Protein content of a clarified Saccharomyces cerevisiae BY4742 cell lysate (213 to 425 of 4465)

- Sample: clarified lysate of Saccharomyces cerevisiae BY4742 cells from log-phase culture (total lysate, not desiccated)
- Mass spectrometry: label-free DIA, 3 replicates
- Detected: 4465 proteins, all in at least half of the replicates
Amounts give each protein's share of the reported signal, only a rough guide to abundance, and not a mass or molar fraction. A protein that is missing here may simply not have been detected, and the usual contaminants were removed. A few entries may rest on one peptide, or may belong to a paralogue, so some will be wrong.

rank	gene	share (ppm)
213	TY1B-ER1	930
214	MET17	920
215	NSR1	910
216	PHO3	890
217	TIF3	880
218	FPR3	880
219	YLR419W	880
220	NPL3	880
221	HSP104	870
222	HTA1/HTA2	860
223	ARO8	850
224	HTB1	850
225	TAL1	850
226	PRP9	840
227	EGD1	840
228	RNR2	840
229	STM1	830
230	MAP1	830
231	GDH1	820
232	IMD4	820
233	TIF34	820
234	ARF2	810
235	CCT5	810
236	RPS27A/RPS27B	800
237	FRS2	800
238	NTF2	800
239	SSA1	800
240	ECM33	800
241	SHM1	800
242	DYS1	800
243	SUB2	790
244	ASN1	780
245	GVP36	780
246	RTN1	780
247	ATP1	770
248	SPE3	760
249	UBA1	760
250	ACS2	760
251	PIL1	760
252	ADE13	760
253	ILV3	750
254	DBP2	750
255	PDB1	750
256	ZEO1	740
257	ARO2	730
258	CCT2	720
259	HTS1	720
260	CCT3	710
261	VMA5	710
262	SIS1	710
263	SCP160	710
264	ATP2	710
265	ARO4	710
266	YNK1	710
267	PDI1	700
268	GAS1	700
269	RPL40A/RPL40B	690
270	GLN4	690
271	CAR1	690
272	LYS20	690
273	TUB2	680
274	THR1	680
275	CPR3	680
276	FUN12	670
277	GPD1	670
278	SUI3	670
279	PAA1	670
280	IDP1	670
281	YPR1	670
282	EFB1	670
283	SBP1	660
284	PRE6	660
285	ADE17	660
286	DED81	660
287	YLR179C	650
288	SEC14	640
289	PRT1	630
290	APA1	630
291	VMA4	630
292	QRI1	620
293	NEW1	620
294	STI1	620
295	KAR2	620
296	WRS1	610
297	VPS1	610
298	LEU4	610
299	SEC13	610
300	ADE12	610
301	CHC1	600
302	MVD1	600
303	TUB1	600
304	SES1	590
305	TIF4631	590
306	PDA1	590
307	TIF11	590
308	HHF1	590
309	NOP58	580
310	RPS10B	580
311	RPL29	570
312	BAT2	560
313	BFR1	560
314	SEC31	560
315	CDC33	550
316	ADH3	550
317	RNR4	550
318	SBA1	540
319	VMA13	540
320	HCR1	540
321	DAK1	540
322	PRO2	540
323	IMD3	530
324	PUP2	530
325	PRS3	530
326	PYP1	520
327	YNL134C	520
328	SEC27	510
329	SEC26	510
330	RPG1	510
331	HHT1	500
332	APE3	500
333	TUP1	500
334	VMA10	500
335	SGT2	500
336	GFA1	500
337	LAT1	490
338	RPL14B	490
339	CLU1	490
340	PYC2	490
341	SUI2	490
342	YPL225W	490
343	PRE8	490
344	RPT6	490
345	RPL33B	480
346	HIS1	480
347	CCT8	480
348	HRI1	480
349	TCP1	480
350	RIB4	480
351	NOP56	470
352	AIP1	470
353	TDH1	470
354	NCL1	470
355	RPL4B	470
356	PRE7	470
357	GLR1	470
358	SFM1	460
359	NOG1	460
360	RPL24B	450
361	SUP45	450
362	SER1	450
363	YHR020W	450
364	BMH2	450
365	PFY1	450
366	RPL31B	450
367	SUP35	450
368	RPL36B	450
369	YDJ1	450
370	NHP2	440
371	PRE3	440
372	ACO1	440
373	YKE2	440
374	PUB1	440
375	TRP2	430
376	ADE2	430
377	HTZ1	430
378	LSP1	430
379	SEC24	430
380	ARX1	430
381	ASP1	420
382	HMF1	420
383	SRP1	420
384	POR1	420
385	RIM1	420
386	GCN1	420
387	DLD3	420
388	ORC3	420
389	RPT2	420
390	RAD5	420
391	ADE16	420
392	PRE2	420
393	IDH2	410
394	COF1	410
395	RNR1	410
396	RPN11	410
397	FRD1	410
398	HIS4	410
399	RPS0B	410
400	LEU9	410
401	RKI1	410
402	GCN20	410
403	SEC23	400
404	URA6	400
405	RLI1	400
406	YER156C	400
407	RPT3	400
408	PRE5	400
409	MRH1	400
410	PRE9	400
411	RPT1	390
412	ADE1	390
413	SEC21	390
414	CCT6	390
415	FKS1	390
416	NIP1	390
417	RIB3	390
418	GUK1	380
419	URA7	380
420	RPC10	380
421	COP1	380
422	HPT1	380
423	GLT1	380
424	IDI1	380
425	APE2	380